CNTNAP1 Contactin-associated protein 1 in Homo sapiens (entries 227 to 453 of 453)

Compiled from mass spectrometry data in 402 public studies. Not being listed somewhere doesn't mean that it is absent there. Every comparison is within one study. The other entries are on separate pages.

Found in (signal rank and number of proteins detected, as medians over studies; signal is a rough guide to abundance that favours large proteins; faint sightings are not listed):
Huh7 cells	rank 4700 of 8200 (5 studies, 3300 to 6200)
N/TERT-1 keratinocytes	rank 4300 of 6900 (1 study)
JHOC-5 cells	rank 4300 of 6900 (2 studies, 2600 to 6000)
H1299 cells	rank 4700 of 7500 (2 studies, 4500 to 4900)
HAP1 cells	rank 4600 of 7200 (4 studies, 4100 to 6000)
iPSC-derived macrophages	rank 5200 of 9100 (1 study)
iPSC-derived neuronal cells	rank 4800 of 7600 (1 study)
LS180 cells	rank 5800 of 11000 (1 study)
KYSE-270 cells	rank 5000 of 8300 (1 study)
HEK293T cells	rank 5300 of 9100 (2 studies, 4800 to 5900)
embryonic stem cells	rank 5300 of 9000 (1 study)
A549 cells	rank 5100 of 8200 (6 studies, 4800 to 6000)
Flp-In T-REx 293 cells	rank 5200 of 8300 (1 study)
SK-MEL-147 cells	rank 5100 of 8000 (1 study)
A-498 cells	rank 4900 of 7400 (1 study)
LP-1 cells	rank 5200 of 8100 (1 study)
Mast97 cells	rank 5400 of 8700 (1 study)
BLM cells	rank 5100 of 7700 (1 study)
cerebral organoids	rank 5100 of 7800 (1 study)
HCT116 cells	rank 5500 of 8800 (4 studies, 4000 to 5900)
HEK293 cells	rank 5700 of 8900 (5 studies, 4600 to 6400)
MD55A3 cells	rank 5300 of 7700 (1 study)
KCNR cells	rank 6000 of 8700 (1 study)
lentoid bodies	rank 6100 of 8700 (1 study)
SK-MEL-28 cells	rank 7000 of 11000 (1 study)

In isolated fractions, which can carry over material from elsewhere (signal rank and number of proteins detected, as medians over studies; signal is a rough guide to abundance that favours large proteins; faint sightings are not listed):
angular gyrus, sarkosyl-insoluble fraction	rank 11 of 7500 (1 study)
angular gyrus, Sarkosyl-soluble fraction	rank 22 of 4000 (1 study)
cerebral cortex, synaptoneurosomes	rank 120 of 5400 (1 study)
white matter, extracellular vesicles	rank 130 of 3500 (1 study)
brain white matter, myelin	rank 150 of 4600 (1 study)
brain, extracellular vesicles	rank 130 of 2400 (2 studies, 90 to 170)
spinal cord, synaptoneurosomes	rank 230 of 5500 (1 study)
cingulate gyrus, sarkosyl-insoluble fraction	rank 130 of 1100 (1 study)
prefrontal cortex, large extracellular vesicles	rank 140 of 1100 (1 study)
prefrontal cortex, small extracellular vesicles	rank 110 of 440 (1 study)
frontal cortex, extracellular matrix	rank 150 of 900 (1 study)
Brodmann area 39 cortex, sarkosyl-insoluble fraction	rank 180 of 1200 (1 study)
brain microvessels, microvessels	rank 220 of 1600 (1 study)
retina, RIPA buffer extract	rank 420 of 4600 (1 study)
plasma cells, cell surface	rank 400 of 3500 (1 study)
MRC-5 cells, membranes	rank 360 of 2800 (1 study)
EBV B lymphoblastoid cells, cell surface	rank 360 of 2700 (1 study)
substantia nigra pars compacta, neuromelanin granules	rank 240 of 1200 (1 study)
hippocampus, RIPA buffer extract	rank 460 of 4200 (1 study)
cerebral cortex, synaptosomes	rank 240 of 840 (1 study)
middle frontal gyrus, membranes	rank 380 of 1700 (1 study)
L363 cells, cell surface	rank 560 of 3000 (1 study)
myoblasts, membranes	rank 580 of 3000 (1 study)
cerebral cortex, microvessels	rank 840 of 6100 (1 study)
retina, lysis buffer extract	rank 750 of 4400 (1 study)
NBL-S cells, plasma membrane	rank 810 of 4800 (1 study)
lung adenocarcinoma cell lines, membranes	rank 590 of 2200 (1 study)
rhabdomyosarcoma cells, membranes	rank 790 of 3300 (1 study)
glioblastoma cells, mitochondria-associated membranes	rank 1300 of 7500 (1 study)
A549 cells, early endosomes (Homo sapiens with Influenza A virus)	rank 1300 of 7400 (1 study)
neuroblastoma xenograft, plasma membrane	rank 1100 of 4300 (1 study)
A549 cells, late endosomes (Homo sapiens with Influenza A virus)	rank 1400 of 7200 (1 study)
hippocampus, lysis buffer extract	rank 1100 of 4300 (1 study)
fibroblasts, organelles	rank 1400 of 6700 (1 study)
fibroblasts, organelles (Homo sapiens with Murine respirovirus)	rank 1500 of 6700 (1 study)
SK-N-BE(2)-C cells, plasma membrane	rank 1300 of 4900 (1 study)
iPSC-derived cardiac fibroblast matrix, decellularized extracellular matrix	rank 1500 of 5700 (1 study)
engineered vascular tissue, ECM-enriched extract (guanidine)	rank 1800 of 7800 (1 study)
IMR-90 cells, soluble fraction	rank 1900 of 7100 (1 study)
fibroblasts, nucleus (Homo sapiens with Murine respirovirus)	rank 1800 of 6600 (1 study)
engineered vascular tissue, soluble extract	rank 2100 of 8100 (1 study)
fibroblasts, nucleus	rank 1900 of 6600 (1 study)

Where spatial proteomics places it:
endoplasmic reticulum	MRC-5 cells, HFFF2 cells, A549 cells

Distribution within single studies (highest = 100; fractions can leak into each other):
central nervous system cancer cell lines 100, thyroid cancer cells 87, pleura cancer cell lines 81, autonomic ganglia cancer cell lines 69, down to biliary tract cancer cell lines 13
HCC1569 cells 100, BT-549 cells 76, HCC1187 cells 21, HCC1937 cells 18, down to LCC2 cells 14
BT-549 cells 100, MDA-MB-231 cells 53, HCC1599 cells 31, HCC2157 cells 30, down to MDA-MB-453 cells 24
hepatic stellate cells 100, liver sinusoidal endothelial cells 24
foreskin fibroblasts 100, embryoid bodies 20, induced pluripotent stem cells 18
foreskin fibroblasts 100, embryoid bodies 54, embryonic stem cells 44
foreskin fibroblasts 100, embryoid bodies 33, embryonic stem cells 29
EBV B lymphoblastoid cells cell surface 100, SUP-B15 cells cell surface 1
2102Ep cells 100, foreskin fibroblasts 88
spinal cord 100
HUVEC 100, iPSC-derived endothelial cells 22, induced pluripotent stem cells 18
fractions of trophectoderm stem cells: nanovesicles 100, extracellular vesicles 33, whole 29
SK-N-AS cells 100, CAL-33 cells 23, HEK293T cells 20, Jurkat cells 11
RPE1 cells 100, U2OS cells 41, HCT116 cells 12, HEK293T cells 6
A431 cells 100, LPS141 cells 85, SK-MEL-147 cells 53, BLM cells 49, down to NCI-H2030 cells 32
GAMG cells 100, RKO cells 13, U2OS cells 13, HepG2 cells 4, down to A549 cells 2
GIN8 cells 100, astrocytes 49, GIN31 cells 31, GIN28 cells 25
GIN8 cells membranes 100, astrocytes membranes 40, GIN31 cells membranes 39
A2780 cells 100, JHOC-5 cells 49, KURAMOCHI cells 45
fractions of MDA-MB-231 cells: motile vesicles 100, large extracellular vesicles 43, blebbisomes 27, small extracellular vesicles 3

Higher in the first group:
vemurafenib (24 h) vs untreated, in human A375 melanoma cells: 1.6-fold (n=3)
doxycycline-induced EWSR1-FLI1 knockdown vs untreated, in human A673 Ewing sarcoma cells with doxycycline-inducible EWSR1-FLI1 shRNA: 2.6-fold (n=3)
osteogenic induction for 14 days vs growth medium (day 0), mock control cells, in human ASC/TERT1 adipose-derived mesenchymal stem cells carrying an empty vector: 1.7-fold (n=3)
HIV-1 and SARS-CoV-2 co-infection vs mock, in primary human brain astrocytes cultured from healthy cortical tissue: 1.3-fold (n=3)
EBV infection (4 days) vs uninfected, in primary B cells isolated from human peripheral blood and cultured: 2.6-fold (n=3)
EBV infection (7 days) vs uninfected, in primary B cells isolated from human peripheral blood and cultured: 3.7-fold (n=3)
EBV infection (14 days) vs uninfected, in primary B cells isolated from human peripheral blood and cultured: 6.8-fold (n=3)
EBV infection (28 days) vs uninfected, in primary B cells isolated from human peripheral blood and cultured: 13-fold (n=3)
BT-549 triple-negative breast cancer cells vs non-tumorigenic MCF-10A cells, in human BT-549 breast cancer cells vs human MCF-10A breast epithelial cells: 3.3-fold (n=9)
cortical organoids (IDMA medium) vs undifferentiated iPSCs, in 10-week cortical organoids differentiated from human induced pluripotent stem cells vs human induced pluripotent stem cells (UCLiOO017-A-1 line): quantified only in IDMA organoid (n=3)
cortical organoids (BrainPhys medium) vs undifferentiated iPSCs, in 10-week cortical organoids differentiated from human induced pluripotent stem cells vs human induced pluripotent stem cells (UCLiOO017-A-1 line): quantified only in BrainPhys organoid (n=3)
Torin plus ATR inhibitor vs Torin alone, in cultured human cells (FamB set): 1.3-fold (n=4)
STM METTL3 inhibitor vs DMSO, in cultured human cells: 1.8-fold (n=4)
doxycycline-induced anti-PRSS35 shRNA vs anti-PRSS35 shRNA without doxycycline (DMSO), in extracellular matrix purified from cultured human dermal fibroblasts with inducible shRNA, treated with sorbitol: 2.4-fold (n=3)
doxycycline-induced EWSR1-ERG knockdown vs untreated, in human EW-3 Ewing sarcoma cells with doxycycline-inducible EWSR1-ERG shRNA: 1.9-fold (n=3)
gefitinib-resistant HCC827/GR vs parental HCC827, in human HCC827 lung adenocarcinoma cells: 12-fold (n=3)
SDHA knockout vs control, in human HEK293 cells: 2.8-fold (n=3)
doxycycline-induced SPG7 E409Q vs uninduced (DMSO), in human HEK cells with inducible His-tagged SPG7: 1.5-fold (n=5)
induced hepatocytes vs iPSCs, both control, in induced hepatocytes differentiated from human iPSCs in culture vs human induced pluripotent stem cells: quantified only in iHep control (n=5)
Ngn2-induced neurons (18 days) vs hiPSCs, in human hiPSC-derived Ngn2-induced neurons vs human hiPSCs: 31-fold (n=2)
day 21 vs day 15 of differentiation, in human iPSC-derived NGN2-induced glial-free excitatory neurons (igNeurons) differentiated from iPSCs: 1.7-fold (n=3)
day 40 neurons vs undifferentiated iPSCs, in human iPSC-derived NGN2-induced glial-free excitatory neurons (igNeurons) differentiated from iPSCs: 32-fold (n=3)
day 7 of neuronal induction vs undifferentiated iPSCs, in human iPSC-derived cells carrying doxycycline-inducible NGN2, cultured feeder-free: 6-fold (n=3)
day 14 of neuronal induction vs undifferentiated iPSCs, in human iPSC-derived cells carrying doxycycline-inducible NGN2, cultured feeder-free: 9.4-fold (n=3)
passage 0 vs day 17 of differentiation, in human induced pluripotent stem cells differentiated into keratinocytes in culture: 1.8-fold (n=5)
day 7 of neuronal differentiation vs undifferentiated iPSCs, in human KOLF2.1J iPSCs differentiated into neurons in culture: 6.4-fold (n=5)
day 10 of neuronal differentiation vs undifferentiated iPSCs, in human KOLF2.1J iPSCs differentiated into neurons in culture: 8.9-fold (n=5)
day 14 of neuronal differentiation vs undifferentiated iPSCs, in human KOLF2.1J iPSCs differentiated into neurons in culture: 12-fold (n=5)
day 21 of neuronal differentiation vs undifferentiated iPSCs, in human KOLF2.1J iPSCs differentiated into neurons in culture: 16-fold (n=5)
day 28 of neuronal differentiation vs undifferentiated iPSCs, in human KOLF2.1J iPSCs differentiated into neurons in culture: 20-fold (n=5)
day 4 of differentiation vs day 0 iPSCs, in human Ff-I01 iPSCs differentiated into hepatocyte-like cells in 2D culture: 2.3-fold (n=2)
day 7 of differentiation vs day 0 iPSCs, in human Ff-I01 iPSCs differentiated into hepatocyte-like cells in 2D culture: 1.9-fold (n=3)
day 9 of differentiation vs day 0 iPSCs, in human Ff-I01 iPSCs differentiated into hepatocyte-like cells in 2D culture: 2.4-fold (n=3)
day 11 of differentiation vs day 0 iPSCs, in human Ff-I01 iPSCs differentiated into hepatocyte-like cells in 2D culture: 2.5-fold (n=3)
day 21 of differentiation vs day 0 iPSCs, in human Ff-I01 iPSCs differentiated into hepatocyte-like cells in 2D culture: 2-fold (n=3)
chronic BRAF-inhibitor resistant vs parental, both DMSO-treated, in human K029A melanoma cells: 2.2-fold (n=3)
day 34 vs day 22 of differentiation, in kidney organoids differentiated from human induced pluripotent stem cells: 7.9-fold (n=3)
day 15 of differentiation vs day 0, wild type, in human LUHMES cells differentiated towards neurons in culture: quantified only in WT day 15 (n=3)
TNF (24 h) vs untreated, in cultured human lung microvascular endothelial cells: 1.8-fold (n=3)
palbociclib (7 days) vs DMSO, in serum-containing medium, in human MDA-MB-231 breast cancer cells: 1.6-fold (n=2)
palbociclib (7 days) vs DMSO, serum-free medium for the last 24 h, in human MDA-MB-231 breast cancer cells: 1.6-fold (n=3)
sotorasib (3 days) vs DMSO, in human pancreatic ductal adenocarcinoma cells: 1.6-fold (n=3)
sotorasib (5 days) vs DMSO, in human pancreatic ductal adenocarcinoma cells: 1.5-fold (n=3)
5 uM brequinar (24 h) vs DMSO, in human PaTu-8988T pancreatic cancer cells: 1.6-fold (n=3)
PC3 prostate cancer cells vs benign RWPE-1 cells, both in MEM, in human PC3 prostate cancer cells vs human RWPE-1 benign prostate epithelial cells: quantified only in PC3 (n=3)
doxycycline-induced EWSR1-FLI1 knockdown vs untreated, in human POE Ewing sarcoma cells with doxycycline-inducible EWSR1-FLI1 shRNA: 1.7-fold (n=3)
doxycycline-induced EWSR1-FLI1 knockdown vs untreated, in human RD-ES Ewing sarcoma cells with doxycycline-inducible EWSR1-FLI1 shRNA: 2.3-fold (n=3)
day 3 vs day 0 of neuronal induction, 2D culture, in human ReNcell neural stem cells differentiated into neurons: 1.5-fold (n=2)
day 8 vs day 0 of neuronal induction, 2D culture, in human ReNcell neural stem cells differentiated into neurons: 1.8-fold (n=2)
day 18 vs day 0 of neuronal induction, 2D culture, in human ReNcell neural stem cells differentiated into neurons: 2.3-fold (n=2)
heterozygous USP7 knockout vs wild type, undifferentiated, in human SH-SY5Y neuroblastoma cells: 2-fold (n=3)
retinoic acid in 10% FBS for 6 days vs undifferentiated, in human SH-SY5Y neuroblastoma cells: 4-fold (n=3)
retinoic acid then retinoic acid plus TPA in 10% FBS for 6 days vs undifferentiated, in human SH-SY5Y neuroblastoma cells: 3.6-fold (n=3)
retinoic acid in 3% FBS for 6 days vs undifferentiated, in human SH-SY5Y neuroblastoma cells: 2.6-fold (n=3)
retinoic acid then retinoic acid plus TPA in 3% FBS for 6 days vs undifferentiated, in human SH-SY5Y neuroblastoma cells: 2.4-fold (n=3)
GPX1 shRNA knockdown vs non-targeting control shRNA, in human T-5H-FC#1 myxoid liposarcoma model cells transduced with lentiviral shRNA, grown as adherent monolayer cultures: 1.9-fold (n=3)
2% DMSO vs N2B27 medium without DMSO, in human naive pluripotent stem cells differentiated in 2D culture toward trophectoderm: 4.2-fold
10 µM L41 (72 h) vs untreated, in human U251 glioblastoma cells: 1.5-fold (n=3)
32 °C vs 37 °C in non-silencing control cells, in human U-2 OS osteosarcoma cells: 4.4-fold (n=4)
32 °C vs 37 °C in CPSF6 knockdown cells, in human U-2 OS osteosarcoma cells: 2.1-fold (n=4)

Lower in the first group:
BRAF inhibitor-resistant vs sensitive A375 cells, in human A375 melanoma cells: 12-fold (n=3)
riboflavin-deficient vs 1 µM riboflavin medium, 96 h, in human A375 melanoma cells: 1.7-fold (n=5)
riboflavin-deficient vs 1 µM riboflavin medium, 144 h, in human A375 melanoma cells: 2.5-fold (n=5)
triple-negative breast tumor vs matched adjacent non-tumor tissue, in surgically resected breast tissue from patients with triple-negative breast cancer: 1.5-fold (n=9)
development group (neonates and infants) vs children and adults, in brain microvessels isolated from post-mortem human cortex: 2.9-fold (n=10)
everolimus vs DMSO, in CT5-3hTERT cancer-associated fibroblast spheroids: 1.6-fold (n=3)
omipalisib vs DMSO, in CT5-3hTERT cancer-associated fibroblast spheroids: 1.5-fold (n=3)
Torin vs DMSO, in cultured human cells (FamC set): 1.3-fold (n=4)
Torin vs DMSO, in cultured human cells (FamB set): 1.6-fold (n=4)
FBL knockdown vs scrambled control, 48 h, in cultured human cells: 1.8-fold (n=3)
FBL knockdown vs scrambled control, 96 h, in cultured human cells: 1.6-fold (n=3)
CB039 (24 h) vs DMSO, in human HCT-116 colon cancer cells: 1.6-fold (n=4)
KRAS G13D vs wild-type KRAS expression, in human HEK293 Flp-In T-REx cells with tetracycline-induced KRAS-APEX2 fusion: 1.7-fold (n=3)
MFN2-FLAG re-expression vs MFN2 knockout, in human HEK293 cells: 1.5-fold (n=5)
hypoxia (1% O2, 1 week) vs normoxia (21% O2), in human HEK293 wild-type cells: 2.9-fold (n=3)
ATPAF1, ATPAF2 and FMC1 triple knockout vs wild type, in mitoplasts from human HEK293 cells: 2.5-fold (n=2)
miR-34a vs negative control siRNA, in human HEK293T cells: 1.5-fold (n=5)
abasic-modified miR-34a vs negative control siRNA, in human HEK293T cells: 1.5-fold (n=5)
HNF4A DNA-binding domain deletion vs wild type, at day 16, in immature hepatocytes (day 16 of differentiation) derived from human embryonic stem cells: quantified only in Day 16 WT (n=4)
follistatin vs untreated, in human embryonic stem cell-derived skeletal muscle myotubes (GENEA016 line) differentiated in culture: 1.6-fold (n=3)
IQGAP1 knockout vs parental, in human HFE145 gastric epithelial cells: 2-fold (n=4)
HCMV infection (72 h) vs mock, in wild-type cells, in human HFF-1 foreskin fibroblasts: 1.7-fold (n=4)
HCMV infection (72 h) vs mock, in ZAP knockout cells, in human HFF-1 foreskin fibroblasts: 1.7-fold (n=4)
10 µM DUBTAC A1 (48 h) vs DMSO, in human Huh7 cells: 2.3-fold (n=3)
Zika virus infection vs mock, in empty-vector control cells, in human Huh7.5 hepatoma cells transduced with lentivirus: quantified only in control mock (n=4)
Inflachromene (5 days) vs untreated, in proliferative early-passage human IMR90 lung fibroblasts: 1.6-fold (n=3)
iPSC 201B7 vs parental dermal fibroblasts, in human induced pluripotent stem cells 201B7 vs human dermal fibroblasts HDF1388 in culture: 9.6-fold (n=3)
pro-fibrotic conditions (no bFGF, higher seeding density) vs control (bFGF), in decellularized extracellular matrix deposited by iPSC-derived cardiac fibroblasts: 2-fold (n=3)
erdafitinib-resistant vs parental, in human JMSU1 bladder cancer cells: 1.7-fold (n=3)
TGF-β for 48 h (samples labelled tgfb_2ug) vs untreated, in primary human kidney proximal tubular epithelial cells (hTECs) expanded in culture: 1.3-fold (n=3)
differentiation day 4 (96 h) vs proliferating myoblasts (day -1), in immortalized human KM155C25 skeletal muscle satellite cells: 1.4-fold (n=3)
CL1-5 cell line vs CL1-0 cell line, in membrane proteins from human lung adenocarcinoma cell lines: 2.4-fold (n=3)
IGF1 supplementation vs none, day 3 of differentiation, in primary human myotubes differentiated in culture from skeletal muscle myoblasts in serum-free medium: 2.4-fold (n=4)
ALKAL2 with lorlatinib vs ALKAL2 alone, 24 h, in human NB1 neuroblastoma cells: 1.4-fold (n=2)
STAU1 knockdown vs control, in human RD embryonal rhabdomyosarcoma cells: 2.3-fold (n=3)
12 h after enzymatic dissociation vs undissociated monolayer, in human induced pluripotent stem cell-derived retinal pigment epithelium monolayers: 1.6-fold (n=3)
rosiglitazone vs DMSO (4 days), in in vitro differentiated human SGBS adipocytes: 2.4-fold (n=4)
10 µM AKR1C1 inhibitor vs DMSO (4 days), in in vitro differentiated human SGBS adipocytes: 1.6-fold (n=4)
10 µM BPS vs DMSO (4 days), in in vitro differentiated human SGBS adipocytes: 2-fold (n=4)
10 µM TBBPA vs DMSO (4 days), in in vitro differentiated human SGBS adipocytes: 1.8-fold (n=4); this study has 6 more such comparisons
differentiated vs undifferentiated, wild type, in human SH-SY5Y neuroblastoma cells: 1.6-fold (n=3)
VZV infection (48 h) vs uninfected, in human SK-N-BE2 neuroblastoma cells: 1.8-fold (n=12)
VZV infection (22 h) vs uninfected, in human SK-N-BE2 neuroblastoma cells: 1.9-fold (n=4)
MZ1-resistant vs parental, in human SUM159 breast cancer cells: 1.8-fold (n=4)
temozolomide for 21 days vs untreated, in human U251 glioblastoma cells under continuous temozolomide treatment: 1.5-fold (n=5)
CPSF6 knockdown vs non-silencing control, both at 32 °C, in human U-2 OS osteosarcoma cells: 3.1-fold (n=4)
39 °C vs 37 °C in non-silencing control cells, in human U-2 OS osteosarcoma cells: quantified only in control 37 °C (n=4)
H2O2 (60 min) vs untreated, in chromatin fraction of human U2OS cells: 1.8-fold (n=4)
reconditioning with whole blood vs decellularized, in tissue-engineered human veins: 2-fold (n=15)
etoposide-resistant WERI-ETOR vs parental WERI-RB1, in human WERI-RB1 retinoblastoma cells: 1.7-fold (n=5)

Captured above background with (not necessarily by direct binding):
IQGAP3 promoter region 1 DNA pull-down vs control pull-down, in biotinylated DNA pull-downs from nuclear extracts of human glioblastoma stem cells: 9.8-fold (n=2)
IQGAP3 promoter region 2 DNA pull-down vs control pull-down, in biotinylated DNA pull-downs from nuclear extracts of human glioblastoma stem cells: 6.9-fold (n=2)
EGFP-MAST1 truncation mast27 pull-down vs EGFP alone, in GFP-Trap pull-downs from human HEK293 cells overexpressing EGFP-tagged constructs: quantified only in MAST1 trunc 27 (n=3)
HILPDA-TurboID pull-down vs NES-TurboID pull-down, in streptavidin pull-downs from human RCC4 clear cell renal carcinoma cells expressing TurboID fusions: 2.3-fold (n=2)
probe 2 vs Navtemadlin alone without probe, in streptavidin-enriched proteins from human SJSA-1 cells photo-crosslinked with clickable probes: quantified only in Probe 2 (n=4)
OB-b3 probe (1 µM) vs null probe (20 µM), in biotin-azide Neutravidin pull-downs of photo-crosslinked probe-labelled proteins from human SJSA-1 cells: quantified only in OB-b3 probe (n=4)
OP-1 probe (10 µM) vs null probe (20 µM), in biotin-azide Neutravidin pull-downs of photo-crosslinked probe-labelled proteins from human SJSA-1 cells: quantified only in OP-1 probe (n=4)
OB-b3 probe vs parent compound OB-b alone, in streptavidin-type (NeutrAvidin) enrichment of probe-labelled proteins from human SJSA-1 cells: quantified only in probe (n=4)

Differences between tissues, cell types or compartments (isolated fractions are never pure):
primary adipocytes vs stromal vascular fraction, in Homo sapiens: 4.3-fold higher (n=7)
density fraction 4 (endo-lysosomal-enriched EVs) vs fraction 1 (plasma membrane-enriched EVs), in extracellular vesicles isolated by density gradient from postmortem brain tissue of individuals with Alzheimer's disease: 1.7-fold lower (n=8)
cancer-associated fibroblasts vs cancer cell lines, in Homo sapiens: 7-fold higher (n=3)
isolated cerebral vessels vs bulk cortical tissue, in cortical brain tissue of healthy adult humans: 11-fold lower (n=4)
embryonic stem cells vs foreskin fibroblasts, in Homo sapiens: quantified only in Fibroblasts (n=3)
fibroblasts vs iPSCs, in Homo sapiens: 5.1-fold higher (n=3)
foreskin fibroblasts vs H9 embryonic stem cells, in Homo sapiens: 2.2-fold higher (n=3)
foreskin fibroblasts vs HS980 embryonic stem cells, in Homo sapiens: 2.9-fold higher (n=3)
immortalized HCMEC/D3 cells vs primary HBMVEC, in Homo sapiens: 2.1-fold lower (n=3)
hepatic stellate cells vs hepatocytes, in Homo sapiens: quantified only in Stellate cells (n=3)
HUVECs vs iPSCs, in Homo sapiens: 5.5-fold higher (n=3)
MoVes vs small EVs, in extracellular vesicles from human MDA-MB-231 breast cancer cells: 23-fold higher (n=3)
nucleus vs cytosol, in human neural stem cells: 1.9-fold higher (n=4)
large EVs vs small EVs, both from non-demented controls, in Homo sapiens prefrontal cortex: 3.3-fold higher (n=3, technical repeats)
skull vs pelvis, in Homo sapiens: 1.9-fold higher (n=15)
skull vs vertebra, in Homo sapiens: 1.8-fold higher (n=15)
spinal cord vs cerebral cortex, in formalin-fixed paraffin-embedded mid-gestation human fetal brain tissue (14-16 gestational weeks): quantified only in spinal cord (n=6)
extruded nanovesicles vs whole cell lysate, in Homo sapiens trophectoderm stem cells: 2.8-fold higher (n=5)
purified myelin vs white matter homogenate, in Homo sapiens white matter: 2.9-fold higher (n=2)
white matter vs cortex in control brain, in laser-microdissected formalin-fixed post-mortem human brain tissue: 2.3-fold higher (n=3)

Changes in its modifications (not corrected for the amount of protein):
S1383 phosphorylation (P78357): kinase-dead DYRK1A(K188R)-SFB vs wild-type DYRK1A-SFB overexpression, in human RPE-1 retinal pigment epithelial cells: 1.5-fold lower (n=4)